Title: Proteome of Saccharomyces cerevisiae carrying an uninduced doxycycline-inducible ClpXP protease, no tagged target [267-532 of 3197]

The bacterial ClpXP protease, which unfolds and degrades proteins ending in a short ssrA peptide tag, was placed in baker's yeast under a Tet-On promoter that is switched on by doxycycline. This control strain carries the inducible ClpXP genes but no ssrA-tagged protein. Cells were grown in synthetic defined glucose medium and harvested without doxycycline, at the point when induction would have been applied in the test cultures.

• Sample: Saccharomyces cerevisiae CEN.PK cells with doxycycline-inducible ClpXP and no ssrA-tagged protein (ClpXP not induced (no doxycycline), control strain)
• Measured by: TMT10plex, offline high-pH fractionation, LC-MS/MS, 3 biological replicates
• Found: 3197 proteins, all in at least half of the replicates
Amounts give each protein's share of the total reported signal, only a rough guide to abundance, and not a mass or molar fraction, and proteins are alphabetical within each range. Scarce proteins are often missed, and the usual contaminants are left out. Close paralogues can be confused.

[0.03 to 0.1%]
• AAC3, ADP,ATP carrier protein 3 [P18238]
• AAT2, Aspartate aminotransferase, cytoplasmic [P23542]
• ACO1, Aconitate hydratase, mitochondrial [P19414]
• ADE57, Bifunctional purine biosynthetic protein ADE5,7 [P07244]
• ADE8, Phosphoribosylglycinamide formyltransferase [P04161]
• ADH3, Alcohol dehydrogenase 3, mitochondrial [P07246]
• ADO1, Adenosine kinase [P47143]
• AHA1, Hsp90 co-chaperone AHA1 [Q12449]
• AHP1, Peroxiredoxin AHP1 [P38013]
• ALB1, Ribosome biogenesis protein ALB1 [P47019]
• ALG5, Dolichyl-phosphate beta-glucosyltransferase [P40350]
• APL2, AP-1 complex subunit beta-1 [P36000]
• APL3, AP-2 complex subunit alpha [P38065]
• ARC1, tRNA-aminoacylation cofactor ARC1 [P46672]
• ARE2, Sterol O-acyltransferase 2 [P53629]
• ARG4, Argininosuccinate lyase [P04076]
• ARG7, Arginine biosynthesis bifunctional protein ArgJ, mitochondrial [Q04728]
• ASN1, Asparagine synthetase [glutamine-hydrolyzing] 1 [P49089]
• ATP17, ATP synthase subunit f, mitochondrial [Q06405]
• ATP20, ATP synthase subunit g, mitochondrial [Q12233]
• ATP4, ATP synthase subunit 4, mitochondrial [P05626]
• BAT1, Branched-chain-amino-acid aminotransferase, mitochondrial [P38891]
• BFR2, Protein BFR2 [Q06631]
• BMS1, Ribosome biogenesis protein BMS1 [Q08965]
• BNA6, Nicotinate-nucleotide pyrophosphorylase [carboxylating] [P43619]
• CAJ1, Protein CAJ1 [P39101]
• CBP6, Cytochrome B pre-mRNA-processing protein 6 [P07253]
• CCT2, T-complex protein 1 subunit beta [P39076]
• CCT4, T-complex protein 1 subunit delta [P39078]
• CCT5, T-complex protein 1 subunit epsilon [P40413]
• CDC12, Cell division control protein 12 [P32468]
• CHC1, Clathrin heavy chain [P22137]
• CHD1, Chromo domain-containing protein 1 [P32657]
• CIC1, Proteasome-interacting protein CIC1 [P38779]
• CKA1, Casein kinase II subunit alpha [P15790]
• CKA2, Casein kinase II subunit alpha' [P19454]
• CLU1, Clustered mitochondria protein 1 [Q03690]
• CNS1, Hsp70/Hsp90 co-chaperone CNS1 [P33313]
• COY1, Protein CASP [P34237]
• CPR7, Peptidyl-prolyl cis-trans isomerase CYP7 [P47103]
• CPS1, Carboxypeptidase S [P27614]
• CRM1, Exportin-1 [P30822]
• CRP1, Cruciform DNA-recognizing protein 1 [P38845]
• CTP1, Tricarboxylate transport protein [P38152]
• CYC1, Cytochrome c isoform 1 [P00044]
• CYS3, Cystathionine gamma-lyase [P31373]
• DBP10, ATP-dependent RNA helicase DBP10 [Q12389]
• DBP2, ATP-dependent RNA helicase DBP2 [P24783]
• DBP3, ATP-dependent RNA helicase DBP3 [P20447]
• DBP9, ATP-dependent RNA helicase DBP9 [Q06218]
• DED81, Asparagine--tRNA ligase, cytoplasmic [P38707]
• DPM1, Dolichol-phosphate mannosyltransferase [P14020]
• DTD1, D-aminoacyl-tRNA deacylase [Q07648]
• EBP2, rRNA-processing protein EBP2 [P36049]
• ECM16, Probable ATP-dependent RNA helicase DHR1 [Q04217]
• EFB1, Elongation factor 1-beta [P32471]
• ELP2, Elongator complex protein 2 [P42935]
• ENO1, Enolase 1 [P00924]
• ENP1, Essential nuclear protein 1 [P38333]
• ERG3, Delta(7)-sterol 5(6)-desaturase ERG3 [P32353]
• ERG6, Sterol 24-C-methyltransferase ERG6 [P25087]
• ERG9, Squalene synthase ERG9 [P29704]
• ERO1, Endoplasmic oxidoreductin-1 [Q03103]
• FAA1, Long-chain-fatty-acid--CoA ligase 1 [P30624]
• FCF2, rRNA-processing protein FCF2 [Q12035]
• FPR3, Peptidyl-prolyl cis-trans isomerase [P38911]
• GAR1, H/ACA ribonucleoprotein complex subunit GAR1 [P28007]
• GCD7, Translation initiation factor eIF2B subunit beta [P32502]
• GCV1, Aminomethyltransferase, mitochondrial [P48015]
• GCV2, Glycine dehydrogenase (decarboxylating), mitochondrial [P49095]
• GET1, Golgi to ER traffic protein 1 [P53192]
• GET3, ATPase GET3 [Q12154]
• GFA1, Glutamine--fructose-6-phosphate aminotransferase [isomerizing] [P14742]
• GIN4, Serine/threonine-protein kinase GIN4 [Q12263]
• GIS2, Zinc finger protein GIS2 [P53849]
• GLO3, ADP-ribosylation factor GTPase-activating protein GLO3 [P38682]
• GLR1, Glutathione reductase [P41921]
• GVP36, Protein GVP36 [P40531]
• HEK2, Heterogeneous nuclear rnp K-like protein 2 [P38199]
• HEM13, Oxygen-dependent coproporphyrinogen-III oxidase [P11353]
• HGH1, Protein HGH1 [P48362]
• HHO1, Histone H1 [P53551]
• HHT1, Histone H3 [P61830]
• HIS6, 1-(5-phosphoribosyl)-5-[(5-phosphoribosylamino)methylideneamino] imidazole-4-carboxamide isomerase [P40545]
• HMG1, 3-hydroxy-3-methylglutaryl-coenzyme A reductase 1 [P12683]
• HOM3, Aspartokinase [P10869]
• HRI1, Protein HRI1 [Q05905]
• HSC82, ATP-dependent molecular chaperone HSC82 [P15108]
• HTB2, Histone H2B.2 [P02294]
• HXT3, Low-affinity glucose transporter HXT3 [P32466]
• HXT4, Low-affinity glucose transporter HXT4 [P32467]
• ISD11, Protein ISD11 [Q6Q560]
• ISW1, ISWI chromatin-remodeling complex ATPase ISW1 [P38144]
• KRE2, Glycolipid 2-alpha-mannosyltransferase [P27809]
• LAT1, Dihydrolipoyllysine-residue acetyltransferase component of pyruvate dehydrogenase complex, mitochondrial [P12695]
• LCB4, Sphingoid long chain base kinase 4 [Q12246]
• LSM12, Protein LSM12 [P38828]
• LSP1, Sphingolipid long chain base-responsive protein LSP1 [Q12230]
• LYS1, Saccharopine dehydrogenase [NAD(+), L-lysine-forming] [P38998]
• LYS20, Homocitrate synthase, cytosolic isozyme [P48570]
• LYS4, Homoaconitase, mitochondrial [P49367]
• MAE1, NAD-dependent malic enzyme, mitochondrial [P36013]
• MAK5, ATP-dependent RNA helicase MAK5 [P38112]
• MAP1, Methionine aminopeptidase 1 [Q01662]
• MCK1, Protein kinase MCK1 [P21965]
• MDM20, N-terminal acetyltransferase B complex subunit MDM20 [Q12387]
• MET14, Adenylyl-sulfate kinase [Q02196]
• MET16, Phosphoadenosine phosphosulfate reductase [P18408]
• MET22, 3'(2'),5'-bisphosphate nucleotidase [P32179]
• MET3, Sulfate adenylyltransferase [P08536]
• MIR1, Mitochondrial phosphate carrier protein [P23641]
• MIS1, C-1-tetrahydrofolate synthase, mitochondrial [P09440]
• MKT1, Post-transcriptional regulator MKT1 [P40850]
• MLP2, Protein MLP2 [P40457]
• MMF1, Protein MMF1, mitochondrial [P40185]
• MNN10, Probable alpha-1,6-mannosyltransferase MNN10 [P50108]
• MNN2, Alpha-1,2-mannosyltransferase MNN2 [P38069]
• MNN9, Mannan polymerase complexes subunit MNN9 [P39107]
• MNP1, Large ribosomal subunit protein bL12m [P53163]
• MON2, Protein MON2 [P48563]
• MPP10, U3 small nucleolar RNA-associated protein MPP10 [P47083]
• MRP51, Small ribosomal subunit protein bS1m [Q02950]
• MRPL10, Large ribosomal subunit protein uL15m [P36520]
• MRPL24, Large ribosomal subunit protein bL28m [P36525]
• MRT4, Ribosome assembly factor MRT4 [P33201]
• MSS116, ATP-dependent RNA helicase MSS116, mitochondrial [P15424]
• MTR4, ATP-dependent RNA helicase DOB1 [P47047]
• NAB2, Nuclear polyadenylated RNA-binding protein NAB2 [P32505]
• NAM9, Small ribosomal subunit protein uS4m [P27929]
• NCL1, Multisite-specific tRNA:(cytosine-C(5))-methyltransferase [P38205]
• NDE1, External NADH-ubiquinone oxidoreductase 1, mitochondrial [P40215]
• NET1, Nucleolar protein NET1 [P47035]
• NHP2, H/ACA ribonucleoprotein complex subunit NHP2 [P32495]
• NHP6A, Non-histone chromosomal protein 6A [P11632]
• NIC96, Nucleoporin NIC96 [P34077]
• NOP12, Nucleolar protein 12 [Q08208]
• NOP7, Pescadillo homolog [P53261]
• NPC2, Phosphatidylglycerol/phosphatidylinositol transfer protein [Q12408]
• NUG1, Nuclear GTP-binding protein NUG1 [P40010]
• NUM1, Nuclear migration protein NUM1 [Q00402]
• NUP133, Nucleoporin NUP133 [P36161]
• NUP2, Nucleoporin NUP2 [P32499]
• ODC2, Mitochondrial 2-oxodicarboxylate carrier 2 [Q99297]
• OLE1, Acyl-CoA desaturase 1 [P21147]
• PAN1, Actin cytoskeleton-regulatory complex protein PAN1 [P32521]
• PAN6, Pantoate--beta-alanine ligase [P40459]
• PAT1, Deadenylation-dependent mRNA-decapping factor PAT1 [P25644]
• PCM1, Phosphoacetylglucosamine mutase [P38628]
• PCT1, Choline-phosphate cytidylyltransferase [P13259]
• PDA1, Pyruvate dehydrogenase E1 component subunit alpha, mitochondrial [P16387]
• PET10, Protein PET10 [P36139]
• PIL1, Sphingolipid long chain base-responsive protein PIL1 [P53252]
• PMR1, Calcium-transporting ATPase 1 [P13586]
• PMT2, Dolichyl-phosphate-mannose--protein mannosyltransferase 2 [P31382]
• POB3, FACT complex subunit POB3 [Q04636]
• PRB1, Cerevisin [P09232]
• PRE7, Proteasome subunit beta type-6 [P23724]
• PRE9, Proteasome subunit alpha type-3 [P23638]
• PRO2, Gamma-glutamyl phosphate reductase [P54885]
• PRP43, Pre-mRNA-splicing factor ATP-dependent RNA helicase PRP43 [P53131]
• PRS1, Ribose-phosphate pyrophosphokinase 1 [P32895]
• PRS3, Ribose-phosphate pyrophosphokinase 3 [P38689]
• PUF6, Pumilio homology domain family member 6 [Q04373]
• PUS1, tRNA pseudouridine synthase 1 [Q12211]
• PUS7, Multisubstrate pseudouridine synthase 7 [Q08647]
• PYC2, Pyruvate carboxylase 2 [P32327]
• RCK2, Serine/threonine-protein kinase RCK2 [P38623]
• RCL1, rRNA processing protein RCL1 [Q08096]
• RDI1, Rho GDP-dissociation inhibitor [Q12434]
• REB1, DNA-binding protein REB1 [P21538]
• RFA1, Replication factor A protein 1 [P22336]
• RLP7, Ribosome biogenesis protein RLP7 [P40693]
• RNA1, Ran GTPase-activating protein 1 [P11745]
• RNR1, Ribonucleoside-diphosphate reductase large chain 1 [P21524]
• ROK1, ATP-dependent RNA helicase ROK1 [P45818]
• RPA34, DNA-directed RNA polymerase I subunit RPA34 [P47006]
• RPA43, DNA-directed RNA polymerase I subunit RPA43 [P46669]
• RPA49, DNA-directed RNA polymerase I subunit RPA49 [Q01080]
• RPB2, DNA-directed RNA polymerase II subunit RPB2 [P08518]
• RPC82, DNA-directed RNA polymerase III subunit RPC3 [P32349]
• RPL24B, Large ribosomal subunit protein eL24B [P24000]
• RPL26B, Large ribosomal subunit protein uL24B [P53221]
• RPL29, Large ribosomal subunit protein eL29 [P05747]
• RPL4A, Large ribosomal subunit protein uL4A [P10664]
• RPN3, 26S proteasome regulatory subunit RPN3 [P40016]
• RPN5, 26S proteasome regulatory subunit RPN5 [Q12250]
• RPN6, 26S proteasome regulatory subunit RPN6 [Q12377]
• RPS14A, Small ribosomal subunit protein uS11A [P06367]
• RPS7B, Small ribosomal subunit protein eS7B [P48164]
• RPT2, 26S proteasome regulatory subunit 4 homolog [P40327]
• RPT6, 26S proteasome regulatory subunit 8 homolog [Q01939]
• RQC2, Ribosome quality control complex subunit 2 [Q12532]
• RRP12, Ribosomal RNA-processing protein 12 [Q12754]
• RRP3, ATP-dependent rRNA helicase RRP3 [P38712]
• RRP8, 25S rRNA (adenine(645)-N(1))-methyltransferase [P38961]
• RRP9, Ribosomal RNA-processing protein 9 [Q06506]
• RTT10, tRNA (34-2'-O)-methyltransferase regulator RTT10 [Q08924]
• SAC6, Fimbrin [P32599]
• SBP1, Single-stranded nucleic acid-binding protein [P10080]
• SEC18, Vesicular-fusion protein SEC18 [P18759]
• SEC24, Protein transport protein SEC24 [P40482]
• SEC26, Coatomer subunit beta [P41810]
• SEC27, Coatomer subunit beta' [P41811]
• SEC4, Ras-related protein SEC4 [P07560]
• SEC53, Phosphomannomutase [P07283]
• SEC61, Protein transport protein SEC61 [P32915]
• SEC63, Protein translocation protein SEC63 [P14906]
• SEC7, ADP-ribosylation factor guanine nucleotide-exchange factor SEC7 [P11075]
• SEY1, Protein SEY1 [Q99287]
• SGD1, Suppressor of glycerol defect protein 1 [Q06132]
• SHE10, Outer spore wall assembly protein SHE10 [P53075]
• SIS1, Protein SIS1 [P25294]
• SLA2, Protein SLA2 [P33338]
• SLC1, 1-acyl-sn-glycerol-3-phosphate acyltransferase [P33333]
• SMC3, Structural maintenance of chromosomes protein 3 [P47037]
• SPB1, 27S pre-rRNA (guanosine(2922)-2'-O)-methyltransferase [P25582]
• SPT16, FACT complex subunit SPT16 [P32558]
• SPT5, Transcription elongation factor SPT5 [P27692]
• SRM1, Guanine nucleotide exchange factor SRM1 [P21827]
• SRP72, Signal recognition particle subunit SRP72 [P38688]
• SSZ1, Ribosome-associated complex subunit SSZ1 [P38788]
• STH1, Nuclear protein STH1/NPS1 [P32597]
• STO1, Nuclear cap-binding protein complex subunit 1 [P34160]
• STR3, Cystathionine beta-lyase [P53101]
• STT3, Dolichyl-diphosphooligosaccharide--protein glycosyltransferase subunit STT3 [P39007]
• SUC2, Invertase 2 [P00724]
• SUI3, Eukaryotic translation initiation factor 2 subunit beta [P09064]
• TFG2, Transcription initiation factor IIF subunit beta [P41896]
• THO1, Protein THO1 [P40040]
• THR4, Threonine synthase [P16120]
• TIF3, Eukaryotic translation initiation factor 4B [P34167]
• TIF4632, Eukaryotic initiation factor 4F subunit p130 [P39936]
• TIF5, Eukaryotic translation initiation factor 5 [P38431]
• TIM21, Mitochondrial import inner membrane translocase subunit TIM21 [P53220]
• TOM1, E3 ubiquitin-protein ligase TOM1 [Q03280]
• TOP2, DNA topoisomerase 2 [P06786]
• TPD3, Protein phosphatase PP2A regulatory subunit A [P31383]
• TRA1, SAGA complex/NuA4 acetyltransferase complex subunit TRA1 [P38811]
• TRL1, tRNA ligase [P09880]
• TRM1, tRNA (guanine(26)-N(2))-dimethyltransferase, mitochondrial [P15565]
• TRM82, tRNA (guanine-N(7)-)-methyltransferase non-catalytic subunit TRM82 [Q03774]
• TRP2, Anthranilate synthase component 1 [P00899]
• TRP3, Multifunctional tryptophan biosynthesis protein [P00937]
• TUP1, General transcriptional corepressor TUP1 [P16649]
• UBA1, Ubiquitin-activating enzyme E1 1 [P22515]
• URA1, Dihydroorotate dehydrogenase (fumarate) [P28272]
• URA3, Orotidine 5'-phosphate decarboxylase [P03962]
• URA4, Dihydroorotase [P20051]
• URA7, CTP synthase 1 [P28274]
• UTP22, U3 small nucleolar RNA-associated protein 22 [P53254]
• UTP4, U3 small nucleolar RNA-associated protein 4 [Q06679]
• UTP6, U3 small nucleolar RNA-associated protein 6 [Q02354]
• VIP1, Inositol hexakisphosphate and diphosphoinositol-pentakisphosphate kinase [Q06685]
• VMA10, V-type proton ATPase subunit G [P48836]
• VMA13, V-type proton ATPase subunit H [P41807]
• VPS5, Vacuolar protein sorting-associated protein 5 [Q92331]
• VTC4, Vacuolar transporter chaperone complex subunit 4 [P47075]
• WBP1, Dolichyl-diphosphooligosaccharide--protein glycosyltransferase subunit WBP1 [P33767]
• YBT1, ATP-dependent bile acid permease [P32386]
• YER156C, MYG1 protein YER156C [P40093]
• YGR266W, Uncharacterized protein YGR266W [P53326]
• YHB1, Flavohemoprotein [P39676]
• YLR179C, Uncharacterized protein YLR179C [Q06252]
• YMR027W, Damage-control phosphatase YMR027W [Q04371]
• YOP1, Protein YOP1 [Q12402]
• YTA12, Mitochondrial inner membrane m-AAA protease component YTA12 [P40341]